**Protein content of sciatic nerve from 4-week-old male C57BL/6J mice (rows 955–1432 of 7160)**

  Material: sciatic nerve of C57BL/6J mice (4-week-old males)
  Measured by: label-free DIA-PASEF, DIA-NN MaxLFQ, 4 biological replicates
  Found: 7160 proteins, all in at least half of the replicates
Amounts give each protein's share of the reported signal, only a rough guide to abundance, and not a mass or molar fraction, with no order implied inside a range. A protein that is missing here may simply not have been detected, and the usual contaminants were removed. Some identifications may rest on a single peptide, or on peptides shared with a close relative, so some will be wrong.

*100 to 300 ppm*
  Mitochondrial potassium channel ATP-binding subunit (Abcb8)
  ATP-binding cassette sub-family E member 1 (Abce1)
  Lysophosphatidylserine lipase ABHD12 (Abhd12)
  Abl interactor 1 (Abi1)
  Acetyl-CoA carboxylase 1 (Acaca)
  Complex I assembly factor ACAD9, mitochondrial (Acad9)
  Short-chain specific acyl-CoA dehydrogenase, mitochondrial (Acads)
  Short/branched chain specific acyl-CoA dehydrogenase, mitochondrial (Acadsb)
  Very long-chain specific acyl-CoA dehydrogenase, mitochondrial (Acadvl)
  Angiotensin-converting enzyme (Ace)
  Acyl-coenzyme A thioesterase 13 (Acot13)
  Long-chain-fatty-acid--CoA ligase 1 (Acsl1)
  Acetyl-coenzyme A synthetase, cytoplasmic (Acss2)
  Beta-actin-like protein 2 (Actbl2)
  Acylphosphatase-1 (Acyp1)
  Acylphosphatase-2 (Acyp2)
  Adiponectin (Adipoq)
  2-aminoethanethiol dioxygenase (Ado)
  Adenylosuccinate lyase (Adsl)
  Adenylosuccinate synthetase isozyme 2 (Adss2)
  AH receptor-interacting protein (Aip)
  Adenylate kinase 2, mitochondrial (Ak2)
  1,5-anhydro-D-fructose reductase (Akr1e2)
  Aflatoxin B1 aldehyde reductase member 2 (Akr7a2)
  Aldehyde dehydrogenase family 3 member A2 (Aldh3a2)
  THO complex subunit 4 (Alyref)
  Ankyrin-3 (Ank3)
  Acidic leucine-rich nuclear phosphoprotein 32 family member B (Anp32b)
  Annexin A11 (Anxa11)
  Amine oxidase [copper-containing] 3 (Aoc3)
  Acylamino-acid-releasing enzyme (Apeh)
  Apoptosis inhibitor 5 (Api5)
  MICOS complex subunit Mic26 (Apoo)
  MICOS complex subunit Mic27 (Apool)
  DCC-interacting protein 13-alpha (Appl1)
  Adenine phosphoribosyltransferase (Aprt)
  Coatomer subunit delta (Arcn1)
  ADP-ribosylation factor 6 (Arf6)
  Rho guanine nucleotide exchange factor 6 (Arhgef6/Arhgef7)
  ADP-ribosylation factor-like protein 3 (Arl3)
  PRA1 family protein 3 (Arl6ip5)
  Actin-related protein 2/3 complex subunit 2 (Arpc2)
  Beta-arrestin-2 (Arrb2)
  Ecto-ADP-ribosyltransferase 3 (Art3)
  Acid ceramidase (Asah1)
  Argininosuccinate lyase (Asl)
  Argininosuccinate synthase (Ass1)
  Copper transport protein ATOX1 (Atox1)
  Sarcoplasmic/endoplasmic reticulum calcium ATPase 3 (Atp2a3)
  Plasma membrane calcium-transporting ATPase 1 (Atp2b1/Atp2b2)
  Plasma membrane calcium-transporting ATPase 2 (Atp2b2)
  Plasma membrane calcium-transporting ATPase 4 (Atp2b4)
  ATP synthase F(0) complex subunit j, mitochondrial (Atp5mj)
  V-type proton ATPase subunit C 1 (Atp6v1c1)
  Ataxin-10 (Atxn10)
  BAG family molecular chaperone regulator 3 (Bag3)
  Bromodomain adjacent to zinc finger domain protein 2A (Baz2a)
  Branched-chain-amino-acid aminotransferase, mitochondrial (Bcat2)
  D-beta-hydroxybutyrate dehydrogenase, mitochondrial (Bdh1)
  Myc box-dependent-interacting protein 1 (Bin1)
  Bleomycin hydrolase (Blmh)
  Biliverdin reductase A (Blvra)
  BRO1 domain-containing protein BROX (Brox)
  Carbonic anhydrase 1 (Ca1)
  Calcium-binding protein 39 (Cab39)
  Calcyclin-binding protein (Cacybp)
  Caprin-1 (Caprin1)
  Carbonyl reductase [NADPH] 2 (Cbr2)
  OX-2 membrane glycoprotein (Cd200)
  CD82 antigen (Cd82)
  Cadherin-1 (Cdh1)
  CDP-diacylglycerol--inositol 3-phosphatidyltransferase (Cdipt)
  Protein CDV3 (Cdv3)
  Ceramide synthase 2 (Cers2)
  Carboxylesterase 1D (Ces1d)
  Complement factor H (Cfh)
  Choline O-acetyltransferase (Chat)
  Charged multivesicular body protein 2a (Chmp2a)
  Charged multivesicular body protein 3 (Chmp3)
  Cysteine and histidine-rich domain-containing protein 1 (Chordc1)
  Creatine kinase U-type, mitochondrial (Ckmt1)
  CLIP-associating protein 2 (Clasp2)
  CAP-Gly domain-containing linker protein 2 (Clip2)
  Clusterin (Clu)
  Carboxymethylenebutenolidase homolog (Cmbl)
  Protein canopy homolog 2 (Cnpy2)
  Contactin-1 (Cntn1)
  Collagen alpha-1(XVIII) chain (Col18a1)
  Catechol O-methyltransferase (Comt)
  Coatomer subunit beta (Copb1)
  Coatomer subunit epsilon (Cope)
  Coatomer subunit gamma-1 (Copg1)
  COP9 signalosome complex subunit 2 (Cops2)
  COP9 signalosome complex subunit 3 (Cops3)
  COP9 signalosome complex subunit 4 (Cops4)
  Coronin-1A (Coro1a)
  Mast cell carboxypeptidase A (Cpa3)
  Copine-1 (Cpne1)
  Cysteine-rich protein 1 (Crip1)
  Adapter molecule crk (Crk)
  Cysteine sulfinic acid decarboxylase (Csad)
  Tyrosine-protein kinase CSK (Csk)
  Cystatin-B (Cstb)
  Alpha-catulin (Ctnnal1)
  Catenin beta-1 (Ctnnb1)
  Cytochrome b5 type B (Cyb5b)
  NADH-cytochrome b5 reductase 1 (Cyb5r1)
  Cytoplasmic FMR1-interacting protein 1 (Cyfip1/Cyfip2)
  Lanosterol 14-alpha demethylase (Cyp51a1)
  CYFIP-related Rac1 interactor B (Cyrib)
  Dolichyl-diphosphooligosaccharide--protein glycosyltransferase subunit DAD1 (Dad1)
  Drebrin-like protein (Dbnl)
  DNA damage-binding protein 1 (Ddb1)
  ATP-dependent RNA helicase DDX1 (Ddx1)
  Spliceosome RNA helicase Ddx39b (Ddx39b)
  Probable ATP-dependent RNA helicase DDX5 (Ddx5)
  Probable ATP-dependent RNA helicase DDX6 (Ddx6)
  2,4-dienoyl-CoA reductase [(3E)-enoyl-CoA-producing], mitochondrial (Decr1)
  Delta(24)-sterol reductase (Dhcr24)
  Trans-1,2-dihydrobenzene-1,2-diol dehydrogenase (Dhdh)
  ATP-dependent RNA helicase A (Dhx9)
  Dematin (Dmtn)
  Dynein axonemal heavy chain 8 (Dnah8)
  DnaJ homolog subfamily A member 2 (Dnaja2)
  Dynamin-1-like protein (Dnm1l)
  Dynamin-2 (Dnm2/Dnm3)
  Dynamin-3 (Dnm3)
  Dipeptidyl peptidase 3 (Dpp3)
  Dipeptidyl peptidase 4 (Dpp4)
  Dihydropyrimidinase-related protein 4 (Dpysl4)
  Cytoplasmic dynein 1 light intermediate chain 1 (Dync1li1)
  Cytoplasmic dynein 1 light intermediate chain 2 (Dync1li2)
  Ethylmalonyl-CoA decarboxylase (Echdc1)
  Enoyl-CoA delta isomerase 1, mitochondrial (Eci1)
  Elongation factor 1-beta (Eef1b)
  EH domain-containing protein 3 (Ehd3/Ehd4)
  Eukaryotic translation initiation factor 2 subunit 2 (Eif2s2)
  Eukaryotic translation initiation factor 3 subunit A (Eif3a)
  Eukaryotic translation initiation factor 3 subunit C (Eif3c)
  Eukaryotic translation initiation factor 3 subunit E (Eif3e)
  Eukaryotic translation initiation factor 3 subunit K (Eif3k)
  Eukaryotic translation initiation factor 3 subunit L (Eif3l)
  Eukaryotic initiation factor 4A-II (Eif4a2)
  Eukaryotic initiation factor 4A-III (Eif4a3)
  Eukaryotic translation initiation factor 4B (Eif4b)
  Eukaryotic translation initiation factor 4E (Eif4e)
  Eukaryotic translation initiation factor 4 gamma 1 (Eif4g1)
  Eukaryotic translation initiation factor 4H (Eif4h)
  Eukaryotic translation initiation factor 5A-1 (Eif5a/Eif5a2)
  Eukaryotic translation initiation factor 6 (Eif6)
  ELAV-like protein 1 (Elavl1)
  Elongin-B (Elob)
  Elongin-C (Eloc)
  Bifunctional glutamate/proline--tRNA ligase (Eprs1)
  Erlin-2 (Erlin2)
  RNA-binding protein EWS (Ewsr1)
  Fas apoptotic inhibitory molecule 1 (Faim)
  Protein FAM177A1 (Fam177a1)
  rRNA 2'-O-methyltransferase fibrillarin (Fbl)
  Four and a half LIM domains protein 3 (Fhl3)
  Peptidyl-prolyl cis-trans isomerase FKBP1B (Fkbp1b)
  Peptidyl-prolyl cis-trans isomerase FKBP4 (Fkbp4)
  Peptidyl-prolyl cis-trans isomerase FKBP9 (Fkbp9)
  Flotillin-2 (Flot2)
  Formin-like protein 2 (Fmnl2)
  Ketosamine-3-kinase (Fn3krp)
  Protein farnesyltransferase/geranylgeranyltransferase type-1 subunit alpha (Fnta)
  Phospholemman (Fxyd1)
  Glucose-6-phosphate 1-dehydrogenase 2 (G6pd2/G6pdx)
  Galactokinase (Galk1)
  Guanidinoacetate N-methyltransferase (Gamt)
  Trifunctional purine biosynthetic protein adenosine-3 (Gart)
  Growth arrest-specific protein 7 (Gas7)
  Gatd3a
  Glutamate--cysteine ligase regulatory subunit (Gclm)
  Gamma-glutamylcyclotransferase (Ggct)
  ARF GTPase-activating protein GIT1 (Git1)
  Glycolipid transfer protein (Gltp)
  Ganglioside GM2 activator (Gm2a)
  Glycerol-3-phosphate dehydrogenase, mitochondrial (Gpd2)
  COP9 signalosome complex subunit 1 (Gps1)
  Glutathione peroxidase 1 (Gpx1)
  Glutathione peroxidase 3 (Gpx3)
  Phospholipid hydroperoxide glutathione peroxidase GPX4 (Gpx4)
  Glutathione peroxidase 7 (Gpx7)
  Growth factor receptor-bound protein 2 (Grb2)
  Glycogen synthase kinase-3 beta (Gsk3b)
  Eukaryotic peptide chain release factor GTP-binding subunit ERF3A (Gspt1)
  Glutathione S-transferase A4 (Gsta4)
  Glutathione S-transferase kappa 1 (Gstk1)
  Glutathione S-transferase Mu 2 (Gstm2/Gstm4)
  Glutathione S-transferase omega-1 (Gsto1)
  Glycogenin-1 (Gyg1)
  H2bu1
  Factor VII-activating protease (Habp2)
  Hydroxyacylglutathione hydrolase, mitochondrial (Hagh)
  Hyaluronan synthase 1 (Has1)
  Hepatocyte growth factor-regulated tyrosine kinase substrate (Hgs)
  3-hydroxyisobutyrate dehydrogenase, mitochondrial (Hibadh)
  Signal peptide peptidase (Hm13)
  High mobility group protein B2 (Hmgb2)
  Heterogeneous nuclear ribonucleoprotein A/B (Hnrnpab)
  Heterogeneous nuclear ribonucleoproteins C1/C2 (Hnrnpc)
  Heterogeneous nuclear ribonucleoprotein D-like (Hnrnpdl)
  Heterogeneous nuclear ribonucleoprotein L (Hnrnpl)
  Heterogeneous nuclear ribonucleoprotein U-like protein 2 (Hnrnpul2)
  Haptoglobin (Hp)
  Hippocalcin-like protein 1 (Hpcal1)
  3-keto-steroid reductase/17-beta-hydroxysteroid dehydrogenase 7 (Hsd17b7)
  Heat shock protein beta-8 (Hspb8)
  Heat shock protein 105 kDa (Hsph1)
  Hypoxia up-regulated protein 1 (Hyou1)
  Isocitrate dehydrogenase [NAD] subunit gamma 1, mitochondrial (Idh3g)
  Interferon-induced transmembrane protein 2 (Ifitm2/Ifitm3)
  Insulin-like growth factor 2 mRNA-binding protein 2 (Igf2bp2)
  Insulin-like growth factor-binding protein 7 (Igfbp7)
  Immunoglobulin heavy constant mu (Ighm)
  Inositol polyphosphate 1-phosphatase (Inpp1)
  Importin-7 (Ipo7)
  Ras GTPase-activating-like protein IQGAP1 (Iqgap1/Iqgap2)
  Ras GTPase-activating-like protein IQGAP2 (Iqgap2)
  Ubiquitin-like protein ISG15 (Isg15)
  Integrin alpha-V (Itgav)
  Inter-alpha-trypsin inhibitor heavy chain H1 (Itih1)
  Inter-alpha-trypsin inhibitor heavy chain H2 (Itih2)
  Inter alpha-trypsin inhibitor, heavy chain 4 (Itih4)
  Inter-alpha-trypsin inhibitor heavy chain H5 (Itih5)
  Inositol 1,4,5-trisphosphate-gated calcium channel ITPR3 (Itpr3)
  KN motif and ankyrin repeat domain-containing protein 4 (Kank4)
  Lysine--tRNA ligase (Kars1)
  Far upstream element-binding protein 2 (Khsrp)
  Kinesin-like protein KIF1A (Kif1a/Kif1b/Kif1c)
  Kinesin-like protein KIF21A (Kif21a)
  Kinesin light chain 2 (Klc2)
  Laminin subunit alpha-5 (Lama5)
  Glutathione S-transferase LANCL1 (Lancl1)
  Protein ERGIC-53 (Lman1)
  Lamin-B2 (Lmnb2)
  Prolow-density lipoprotein receptor-related protein 1 (Lrp1)
  Leucine-rich repeat-containing protein 57 (Lrrc57)
  Lanosterol synthase (Lss)
  Latent-transforming growth factor beta-binding protein 4 (Ltbp4)
  Cation-dependent mannose-6-phosphate receptor (M6pr)
  Core histone macro-H2A.2 (Macroh2a2)
  Dolichyl-diphosphooligosaccharide--protein glycosyltransferase subunit MAGT1 (Magt1)
  Dual specificity mitogen-activated protein kinase kinase 1 (Map2k1/Map2k2)
  MAP7 domain-containing protein 1 (Map7d1)
  C-Jun-amino-terminal kinase-interacting protein 3 (Mapk8ip3/Spag9)
  Microtubule-associated protein RP/EB family member 2 (Mapre2)
  S-adenosylmethionine synthase isoform type-2 (Mat2a)
  Matrilin-2 (Matn2)
  Malignant T-cell-amplified sequence 1 (Mcts1)
  Magnesium-dependent phosphatase 1 (Mdp1)
  NADP-dependent malic enzyme (Me1)
  Microsomal glutathione S-transferase 1 (Mgst1)
  Muscular LMNA-interacting protein (Mlip)
  Neprilysin (Mme)
  Mitochondrial pyruvate carrier 1 (Mpc1)
  MAGUK p55 subfamily member 2 (Mpp2/Pals2)
  Macrophage mannose receptor 1 (Mrc1)
  Mitochondrial carrier homolog 1 (Mtch1)
  Mitochondrial carrier homolog 2 (Mtch2)
  Mevalonate kinase (Mvk)
  Major vault protein (Mvp)
  Myeloid-derived growth factor (Mydgf)
  Myosin-7 (Myh7)
  Unconventional myosin-XVIIIa (Myo18a)
  Unconventional myosin-Ib (Myo1b)
  N-acetylated-alpha-linked acidic dipeptidase 2 (Naalad2)
  NEDD8-activating enzyme E1 regulatory subunit (Nae1)
  Alpha-N-acetylgalactosaminidase (Naga)
  N-acetylneuraminate-9-phosphate synthase (Nans)
  Nucleosome assembly protein 1-like 1 (Nap1l1/Nap1l4)
  Neurochondrin (Ncdn)
  SH2/SH3 adapter protein Nck1 (Nck1)
  Protein NDRG2 (Ndrg2)
  Protein NDRG4 (Ndrg4)
  NADH dehydrogenase [ubiquinone] 1 alpha subcomplex subunit 10, mitochondrial (Ndufa10)
  NADH dehydrogenase [ubiquinone] 1 alpha subcomplex subunit 12 (Ndufa12)
  NADH dehydrogenase [ubiquinone] 1 alpha subcomplex subunit 9, mitochondrial (Ndufa9)
  NADH dehydrogenase [ubiquinone] 1 beta subcomplex subunit 10 (Ndufb10)
  NADH dehydrogenase [ubiquinone] 1 beta subcomplex subunit 3 (Ndufb3)
  NADH dehydrogenase [ubiquinone] 1 beta subcomplex subunit 5, mitochondrial (Ndufb5)
  NADH dehydrogenase [ubiquinone] 1 beta subcomplex subunit 8, mitochondrial (Ndufb8)
  NADH dehydrogenase [ubiquinone] 1 beta subcomplex subunit 9 (Ndufb9)
  NADH dehydrogenase [ubiquinone] 1 subunit C2 (Ndufc2)
  NADH dehydrogenase [ubiquinone] iron-sulfur protein 4, mitochondrial (Ndufs4)
  NADH dehydrogenase [ubiquinone] iron-sulfur protein 8, mitochondrial (Ndufs8)
  NADH dehydrogenase [ubiquinone] flavoprotein 2, mitochondrial (Ndufv2)
  E3 ubiquitin-protein ligase NEDD4 (Nedd4)
  Serine/threonine-protein kinase Nek7 (Nek7)
  Nuclear factor 1 A-type (Nfia/Nfib/Nfic/…)
  Protein Niban 2 (Niban2)
  Protein NipSnap homolog 1 (Nipsnap1)
  NLR family member X1 (Nlrx1)
  NPC intracellular cholesterol transporter 2 (Npc2)
  NSFL1 cofactor p47 (Nsfl1c)
  5'(3')-deoxyribonucleotidase, cytosolic type (Nt5c)
  Nucleobindin-1 (Nucb1)
  Nuclear ubiquitous casein and cyclin-dependent kinase substrate 1 (Nucks1)
  Nuclear pore complex protein Nup93 (Nup93)
  P2X purinoceptor 7 (P2rx7)
  Serine/threonine-protein kinase PAK 2 (Pak2)
  Bifunctional 3'-phosphoadenosine 5'-phosphosulfate synthase 1 (Papss1)
  Alpha-parvin (Parva)
  Prenylcysteine oxidase 1-like (Pcyox1l)
  28 kDa heat- and acid-stable phosphoprotein (Pdap1)
  Programmed cell death protein 10 (Pdcd10)
  Programmed cell death protein 6 (Pdcd6)
  Pyruvate dehydrogenase protein X component, mitochondrial (Pdhx)
  Pyridoxal kinase (Pdxk)
  Xaa-Pro dipeptidase (Pepd)
  ATP-dependent 6-phosphofructokinase, platelet type (Pfkp)
  6-phosphogluconolactonase (Pgls)
  Glucose 1,6-bisphosphate synthase (Pgm2l1)
  Phosphoacetylglucosamine mutase (Pgm3)
  Membrane-associated progesterone receptor component 2 (Pgrmc2)
  Phosphatidylinositol-binding clathrin assembly protein (Picalm/Snap91)
  Phosphatidylinositol 5-phosphate 4-kinase type-2 alpha (Pip4k2a/Pip4k2b)
  Phospholipase A and acyltransferase 3 (Plaat3)
  1-phosphatidylinositol 4,5-bisphosphate phosphodiesterase beta-3 (Plcb3)
  1-phosphatidylinositol 4,5-bisphosphate phosphodiesterase delta-1 (Plcd1)
  Perilipin-1 (Plin1)
  Proteolipid protein 2 (Plp2)
  Phospholipid phosphatase 3 (Plpp3)
  Plexin domain-containing protein 2 (Plxdc2)
  NADPH--cytochrome P450 reductase (Por)
  Inorganic pyrophosphatase 2, mitochondrial (Ppa2)
  Peptidyl-prolyl cis-trans isomerase C (Ppic)
  Serine/threonine-protein phosphatase PP1-alpha catalytic subunit (Ppp1ca)
  Serine/threonine-protein phosphatase 2A 55 kDa regulatory subunit B alpha isoform (Ppp2r2a/Ppp2r2c)
  PRA1 family protein 2 (Praf2)
  Bone marrow proteoglycan (Prg2)
  cAMP-dependent protein kinase catalytic subunit alpha (Prkaca/Prkacb)
  cAMP-dependent protein kinase type II-alpha regulatory subunit (Prkar2a/Prkar2b)
  cAMP-dependent protein kinase type II-beta regulatory subunit (Prkar2b)
  Protein kinase C beta type (Prkcb)
  Pre-mRNA-processing factor 19 (Prpf19)
  Ribose-phosphate pyrophosphokinase 1 (Prps1)
  Phosphoribosyl pyrophosphate synthase-associated protein 1 (Prpsap1/Prpsap2)
  Peroxiredoxin-like 2A (Prxl2a)
  Proteasome subunit beta type-2 (Psmb2)
  26S proteasome regulatory subunit 7 (Psmc2)
  26S proteasome regulatory subunit 6A (Psmc3)
  26S proteasome regulatory subunit 6B (Psmc4)
  26S proteasome regulatory subunit 8 (Psmc5)
  26S proteasome non-ATPase regulatory subunit 11 (Psmd11)
  26S proteasome non-ATPase regulatory subunit 12 (Psmd12)
  26S proteasome non-ATPase regulatory subunit 13 (Psmd13)
  26S proteasome non-ATPase regulatory subunit 14 (Psmd14)
  26S proteasome non-ATPase regulatory subunit 2 (Psmd2)
  26S proteasome non-ATPase regulatory subunit 3 (Psmd3)
  26S proteasome non-ATPase regulatory subunit 5 (Psmd5)
  26S proteasome non-ATPase regulatory subunit 9 (Psmd9)
  Proteasome inhibitor PI31 subunit (Psmf1)
  Prostaglandin E synthase 3 (Ptges3)
  Prostaglandin reductase 1 (Ptgr1)
  Prostaglandin reductase 2 (Ptgr2)
  Tyrosine-protein phosphatase non-receptor type 11 (Ptpn11)
  Glycogen phosphorylase, muscle form (Pygm)
  UV excision repair protein RAD23 homolog A (Rad23a/Rad23b)
  Arginine--tRNA ligase, cytoplasmic (Rars1)
  RNA-binding protein 3 (Rbm3)
  RNA-binding motif protein, X chromosome (Rbmx/Rbmxl1)
  Retinol-binding protein 1 (Rbp1)
  Receptor expression-enhancing protein 5 (Reep5)
  Oligoribonuclease, mitochondrial (Rexo2)
  Large ribosomal subunit protein uL11 (Rpl12)
  Large ribosomal subunit protein eL36 (Rpl36)
  Small ribosomal subunit protein eS10 (Rps10)
  Small ribosomal subunit protein uS19 (Rps15)
  Small ribosomal subunit protein eS17 (Rps17)
  Small ribosomal subunit protein uS12 (Rps23)
  Small ribosomal subunit protein eS24 (Rps24)
  Small ribosomal subunit protein eS27 (Rps27/Rps27l)
  RNA-splicing ligase RtcB homolog (Rtcb)
  Rhotekin (Rtkn)
  Reticulon-1 (Rtn1)
  RuvB-like 1 (Ruvbl1)
  RuvB-like 2 (Ruvbl2)
  Deoxynucleoside triphosphate triphosphohydrolase SAMHD1 (Samhd1)
  SAP domain-containing ribonucleoprotein (Sarnp)
  Ribosome maturation protein SBDS (Sbds)
  Secretory carrier-associated membrane protein 5 (Scamp5)
  Protein transport protein Sec23A (Sec23a)
  Protein transport protein Sec61 subunit alpha isoform 1 (Sec61a1)
  SERPINE1 mRNA-binding protein 1 (Serbp1)
  Pigment epithelium-derived factor (Serpinf1)
  Alpha-2-antiplasmin (Serpinf2)
  Plasma protease C1 inhibitor (Serping1)
  Protein SET (Set)
  Histone-lysine N-methyltransferase SETD7 (Setd7)
  Epsilon-sarcoglycan (Sgce)
  Sphingosine-1-phosphate lyase 1 (Sgpl1)
  Endophilin-B2 (Sh3glb2)
  Solute carrier family 12 member 2 (Slc12a2)
  Mitochondrial 2-oxoglutarate/malate carrier protein (Slc25a11)
  Long-chain fatty acid transport protein 1 (Slc27a1)
  Slc9a3r1
  Stromal membrane-associated protein 1 (Smap1)
  SPARC-related modular calcium-binding protein 2 (Smoc2)
  Synaptosomal-associated protein 25 (Snap25)
  Clathrin coat assembly protein AP180 (Snap91)
  Staphylococcal nuclease domain-containing protein 1 (Snd1)
  U1 small nuclear ribonucleoprotein 70 kDa (Snrnp70)
  U1 small nuclear ribonucleoprotein A (Snrpa)
  Small nuclear ribonucleoprotein Sm D1 (Snrpd1)
  Small nuclear ribonucleoprotein Sm D2 (Snrpd2)
  Beta-1-syntrophin (Sntb1)
  Sorting nexin-12 (Snx12)
  Sorting nexin-27 (Snx27)
  Sorting nexin-3 (Snx3)
  Sorting nexin-5 (Snx5)
  Sorbin and SH3 domain-containing protein 1 (Sorbs1)
  Sorbin and SH3 domain-containing protein 2 (Sorbs2)
  Sorbitol dehydrogenase (Sord)
  Spata5
  Signal peptidase complex subunit 1 (Spcs1)
  Sepiapterin reductase (Spr)
  Spectrin beta chain, erythrocytic (Sptb/Sptbn1)
  Serine/arginine-rich splicing factor 7 (Srsf7)
  Translocon-associated protein subunit delta (Ssr4)
  Metalloreductase STEAP3 (Steap3)
  Serine-threonine kinase receptor-associated protein (Strap)
  Dolichyl-diphosphooligosaccharide--protein glycosyltransferase subunit STT3A (Stt3a)
  Syntaxin-12 (Stx12)
  Syntaxin-1B (Stx1b)
  Syntaxin-7 (Stx7)
  Sulfotransferase 1A1 (Sult1a1)
  Surfeit locus protein 4 (Surf4)
  Small VCP/p97-interacting protein (Svip)
  Nesprin-3 (Syne3)
  Synaptophysin (Syp)
  TAR DNA-binding protein 43 (Tardbp)
  Tubulin-specific chaperone A (Tbca)
  tRNA (32-2'-O)-methyltransferase regulator THADA (Thada)
  Thimet oligopeptidase (Thop1)
  Tight junction protein 1 (Tjp1)
  Tight junction protein 2 (Tjp2)
  Talin-2 (Tln2)
  Transmembrane channel-like protein 7 (Tmc7)
  Transmembrane emp24 domain-containing protein 2 (Tmed2)
  Transmembrane emp24 domain-containing protein 4 (Tmed4)
  Transmembrane emp24 domain-containing protein 9 (Tmed9)
  Transmembrane protein 43 (Tmem43)
  Protein disulfide-isomerase TMX3 (Tmx3)
  Tensin-3 (Tns3)
  TOM1-like protein 2 (Tom1l2)
  Mitochondrial import receptor subunit TOM70 (Tomm70)
  Tumor protein D54 (Tpd52l2)
  Trafficking protein particle complex subunit 3 (Trappc3)
  Transcription intermediary factor 1-beta (Trim28)
  Tumor susceptibility gene 101 protein (Tsg101)
  Tetratricopeptide repeat protein 9A (Ttc9)
  Tubulin--tyrosine ligase-like protein 12 (Ttll12)
  Twinfilin-1 (Twf1)
  Thioredoxin domain-containing protein 12 (Txndc12)
  Thioredoxin domain-containing protein 5 (Txndc5)
  Thioredoxin reductase 1, cytoplasmic (Txnrd1)
  Splicing factor U2AF 35 kDa subunit (U2af1)
  UDP-N-acetylhexosamine pyrophosphorylase-like protein 1 (Uap1l1)
  SUMO-activating enzyme subunit 2 (Uba2)
  Ubiquitin-conjugating enzyme E2 variant 2 (Ube2v2)
  Ubiquitin carboxyl-terminal hydrolase isozyme L3 (Uchl3)
  Ubiquitin-fold modifier-conjugating enzyme 1 (Ufc1)
  UDP-glucose:glycoprotein glucosyltransferase 1 (Uggt1)
  E3 ubiquitin-protein ligase UHRF2 (Uhrf2)
  Cytochrome b-c1 complex subunit 9 (Uqcr10)
  General vesicular transport factor p115 (Uso1)
  Ubiquitin carboxyl-terminal hydrolase 9X (Usp9x)
  Vesicle-associated membrane protein-associated protein B (Vapb)
  Versican core protein (Vcan)
  Vacuolar protein sorting-associated protein 29 (Vps29)
  Vacuolar protein sorting-associated protein VTA1 homolog (Vta1)
  Xaa-Pro aminopeptidase 1 (Xpnpep1)
  Tyrosine--tRNA ligase, cytoplasmic (Yars1)
  Tyrosine-protein kinase Yes (Yes1)
  Synaptobrevin homolog YKT6 (Ykt6)